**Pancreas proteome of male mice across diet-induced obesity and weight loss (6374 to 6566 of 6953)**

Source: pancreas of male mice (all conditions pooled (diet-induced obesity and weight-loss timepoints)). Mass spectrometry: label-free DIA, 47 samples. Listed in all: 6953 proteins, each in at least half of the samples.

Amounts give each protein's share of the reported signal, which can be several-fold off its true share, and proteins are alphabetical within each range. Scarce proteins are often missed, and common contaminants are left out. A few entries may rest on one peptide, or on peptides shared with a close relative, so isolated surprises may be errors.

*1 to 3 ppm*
gene	protein
Abhd17a	Alpha/beta hydrolase domain-containing protein 17A
Acsm1	Acyl-coenzyme A synthetase ACSM1, mitochondrial
Adar	Double-stranded RNA-specific adenosine deaminase
Adarb1	Double-stranded RNA-specific editase 1
Anapc16	Anaphase-promoting complex subunit 16
Antxr2	Anthrax toxin receptor 2
Arhgap21	Rho GTPase-activating protein 21
Arhgap45	Rho GTPase-activating protein 45
Atf6	Cyclic AMP-dependent transcription factor ATF-6 alpha
Atm	Serine-protein kinase ATM
Bcar1	Breast cancer anti-estrogen resistance protein 1
Bltp3b	Bridge-like lipid transfer protein family member 3B
Brd7	Bromodomain-containing protein 7
C5ar1	C5a anaphylatoxin chemotactic receptor 1
Cbx4	E3 SUMO-protein ligase CBX4
Cby1	Protein chibby homolog 1
Ccnb1ip1	E3 ubiquitin-protein ligase CCNB1IP1
Cdk13	Cyclin-dependent kinase 13
Cdk16	Cyclin-dependent kinase 16
Cdk2	Cyclin-dependent kinase 2
Cenpa	Histone H3-like centromeric protein A
Cenpc	Centromere protein C
Clock	Circadian locomoter output cycles protein kaput
Cntfr	Ciliary neurotrophic factor receptor subunit alpha
Cobl	Protein cordon-bleu
Cox16	Cytochrome c oxidase assembly protein COX16 homolog, mitochondrial
Crlf3	Cytokine receptor-like factor 3
Csgalnact2	Chondroitin sulfate N-acetylgalactosaminyltransferase 2
Ctdspl2	CTD small phosphatase-like protein 2
Cybb	NADPH oxidase 2
Cyhr1	Cysteine and histidine-rich protein 1
Cyp2a12	Cytochrome P450 2A12
Ddx10	Probable ATP-dependent RNA helicase DDX10
Dhdds	Dehydrodolichyl diphosphate synthase complex subunit Dhdds
Dnlz	DNL-type zinc finger protein
Dtx3l	E3 ubiquitin-protein ligase DTX3L
Dync2h1	Cytoplasmic dynein 2 heavy chain 1
Eapp	E2F-associated phosphoprotein
Egfl7	Epidermal growth factor-like protein 7
Ehbp1l1	EH domain-binding protein 1-like protein 1
Ehmt1	Histone-lysine N-methyltransferase EHMT1
Ell	RNA polymerase II elongation factor ELL
Ell2	RNA polymerase II elongation factor ELL2
Enpp3	Ectonucleotide pyrophosphatase/phosphodiesterase family member 3
Entpd5	Ectonucleoside triphosphate diphosphohydrolase 5
Eral1	GTPase Era, mitochondrial
Ercc5	DNA excision repair protein ERCC-5
Esrra	Steroid hormone receptor ERR1
Evi5	Ecotropic viral integration site 5 protein
Fam83g	Protein FAM83G
Ferry3	FERRY endosomal RAB5 effector complex subunit 3
Fgd5	FYVE, RhoGEF and PH domain-containing protein 5
Fgf2	Fibroblast growth factor 2
Foxo1	Forkhead box protein O1
Fuca2	Plasma alpha-L-fucosidase
Gas6	Growth arrest-specific protein 6
Gimap8	GTPase IMAP family member 8
Gnptg	N-acetylglucosamine-1-phosphotransferase subunit gamma
Golim4	Golgi integral membrane protein 4
Gpatch2	G patch domain-containing protein 2
Gpatch8	G patch domain-containing protein 8
Gprc5a	Retinoic acid-induced protein 3
Gramd4	GRAM domain-containing protein 4
Grk4	G protein-coupled receptor kinase 4
Gtf3c2	General transcription factor 3C polypeptide 2
H3-5/H3-3a	Histone H3.3C
Hnf1a	Hepatocyte nuclear factor 1-alpha
Hpdl	4-hydroxyphenylpyruvate dioxygenase-like protein
Hspb6	Heat shock protein beta-6
Idua	Alpha-L-iduronidase
Ifih1	Interferon-induced helicase C domain-containing protein 1
Igfals	Insulin-like growth factor-binding protein complex acid labile subunit
Inip	SOSS complex subunit C
Ints15	Integrator complex subunit 15
Kansl3	KAT8 regulatory NSL complex subunit 3
Kiaa1671	Uncharacterized protein KIAA1671
Kifc3	Kinesin-like protein KIFC3
Kin	DNA/RNA-binding protein KIN17
Kit	Mast/stem cell growth factor receptor Kit
Lamc2	Laminin subunit gamma-2
Lmbrd1	Lysosomal cobalamin transport escort protein LMBD1
Lsm5	U6 snRNA-associated Sm-like protein LSm5
Lztr1	Leucine-zipper-like transcriptional regulator 1
Med15	Mediator of RNA polymerase II transcription subunit 15
Mme	Neprilysin
Mob3a	MOB kinase activator 3A
Mtmr14	Phosphatidylinositol-3,5-bisphosphate 3-phosphatase MTMR14
Mtmr3	Phosphatidylinositol-3,5-bisphosphate 3-phosphatase MTMR3
Myrip	Rab effector MyRIP
Naip2	Baculoviral IAP repeat-containing protein 1b
Nat9	Alpha/beta-tubulin-N-acetyltransferase 9
Nbeal2	Neurobeachin-like protein 2
Ncf2	Neutrophil cytosol factor 2
Ndor1	NADPH-dependent diflavin oxidoreductase 1
Nebl	LIM zinc-binding domain-containing Nebulette
Nemp1	Nuclear envelope integral membrane protein 1
Nhsl1	NHS-like protein 1
Nom1	Nucleolar MIF4G domain-containing protein 1
Nos3	Nitric oxide synthase 3
Otub2	Ubiquitin thioesterase OTUB2
Pard3b	Partitioning defective 3 homolog B
Pard6b	Partitioning defective 6 homolog beta
Patl1	Protein PAT1 homolog 1
Pfkfb1	6-phosphofructo-2-kinase/fructose-2,6-bisphosphatase 1
Phf8	Histone lysine demethylase PHF8
Pitpnm2	Membrane-associated phosphatidylinositol transfer protein 2
Pja2	E3 ubiquitin-protein ligase Praja-2
Pllp	Plasmolipin
Plxna2	Plexin-A2
Polr3b	DNA-directed RNA polymerase III subunit RPC2
Ppp1r13l	RelA-associated inhibitor
Ppp4r3b	Serine/threonine-protein phosphatase 4 regulatory subunit 3B
Ppp6r2	Serine/threonine-protein phosphatase 6 regulatory subunit 2
Proc	Vitamin K-dependent protein C
Prox1	Prospero homeobox protein 1
Prr14	Proline-rich protein 14
Ptpn13	Tyrosine-protein phosphatase non-receptor type 13
Ptprg	Receptor-type tyrosine-protein phosphatase gamma
Pyhin1	Pyrin and HIN domain-containing protein 1
Q8K1L6	Uncharacterized protein C16orf74 homolog
Qprt	Nicotinate-nucleotide pyrophosphorylase [carboxylating]
R3hdm2	R3H domain-containing protein 2
R3hdm4	R3H domain-containing protein 4
Rasa3	Ras GTPase-activating protein 3
Rbl2	Retinoblastoma-like protein 2
Rbm33	RNA-binding protein 33
Rfxap	Regulatory factor X-associated protein
Rhag	Ammonium transporter Rh type A
Rmnd1	Required for meiotic nuclear division protein 1 homolog
Rnaseh2a	Ribonuclease H2 subunit A
Rnaseh2c	Ribonuclease H2 subunit C
Rnf130	E3 ubiquitin-protein ligase RNF130
Rnf168	E3 ubiquitin-protein ligase RNF168
Rpp14	Ribonuclease P protein subunit p14
Rpusd2	Pseudouridylate synthase RPUSD2
Rreb1	Ras-responsive element-binding protein 1
Rsbn1	Lysine-specific demethylase 9
Rtkn	Rhotekin
Scaf4	SR-related and CTD-associated factor 4
Scd2	Stearoyl-CoA desaturase 2
Sesn1	Sestrin-1
Sh3bp5l	SH3 domain-binding protein 5-like
Shc2	SHC-transforming protein 2
Shroom1	Protein Shroom1
Slc25a19	Mitochondrial thiamine pyrophosphate carrier
Slc26a2	Sulfate transporter
Slc29a3	Equilibrative nucleoside transporter 3
Slc30a2	Proton-coupled zinc antiporter SLC30A2
Slc7a7	Y+L amino acid transporter 1
Smarcad1	SWI/SNF-related matrix-associated actin-dependent regulator of chromatin subfamily A containing DEAD/H box 1
Smg7	Nonsense-mediated mRNA decay factor SMG7
Sp110	Sp110 nuclear body protein
Spen	Msx2-interacting protein
Spin1	Spindlin-1
Spock2	Testican-2
Ssbp3	Single-stranded DNA-binding protein 3
Steep1	STING ER exit protein
Stn1	CST complex subunit STN1
Suds3	Sin3 histone deacetylase corepressor complex component SDS3
Szt2	KICSTOR complex protein SZT2
Taf6	Transcription initiation factor TFIID subunit 6
Tbc1d7	TBC1 domain family member 7
Tcp11l1	T-complex protein 11-like protein 1
Tia1	Cytotoxic granule associated RNA binding protein TIA1
Timm17a	Mitochondrial import inner membrane translocase subunit Tim17-A
Tlk1	Serine/threonine-protein kinase tousled-like 1
Tm4sf1	Transmembrane 4 L6 family member 1
Tmed8	Protein TMED8
Tmtc4	Protein O-mannosyl-transferase TMTC4
Trim65	E3 ubiquitin-protein ligase TRIM65
Uaca	Uveal autoantigen with coiled-coil domains and ankyrin repeats
Ubr7	Putative E3 ubiquitin-protein ligase UBR7
Ucn3	Urocortin-3
Uqcc6	Ubiquinol-cytochrome c reductase complex assembly factor 6
Usp36	Ubiquitin carboxyl-terminal hydrolase 36
Vwa3a	von Willebrand factor A domain-containing protein 3A
Wac	WW domain-containing adapter protein with coiled-coil
Wbp4	WW domain-binding protein 4
Wdr83os	PAT complex subunit Asterix
Yju2	Splicing factor YJU2
Zbed3	Zinc finger BED domain-containing protein 3
Zbtb33	Transcriptional regulator Kaiso
Zbtb44	Zinc finger and BTB domain-containing protein 44
Zc2hc1a	Zinc finger C2HC domain-containing protein 1A
Zdhhc21	Palmitoyltransferase ZDHHC21
Zfp36l2	mRNA decay activator protein ZFP36L2
Zfyve16	Zinc finger FYVE domain-containing protein 16
Zhx2	Zinc fingers and homeoboxes protein 2
Znf281	Zinc finger protein 281
Znf346	Zinc finger protein 346
Znf524	Zinc finger protein 524
Zscan26	Zinc finger and SCAN domain-containing protein 26
Zswim8	Zinc finger SWIM domain-containing protein 8